60S ribosomal protein L12 (5579525), Aedes aegypti [Q1HRI6]

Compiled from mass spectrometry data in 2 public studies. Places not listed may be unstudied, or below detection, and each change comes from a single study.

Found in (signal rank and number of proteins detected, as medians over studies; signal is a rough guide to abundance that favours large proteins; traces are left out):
  Aag-2 cells	rank 130 of 1400 (1 study)
  Aag-2 cells (Aedes aegypti with Chikungunya virus)	rank 170 of 1300 (1 study)
  embryo (Aedes aegypti with Wolbachia pipientis)	rank 260 of 1000 (1 study)
  testis (Aedes aegypti with Wolbachia pipientis)	rank 700 of 2400 (1 study)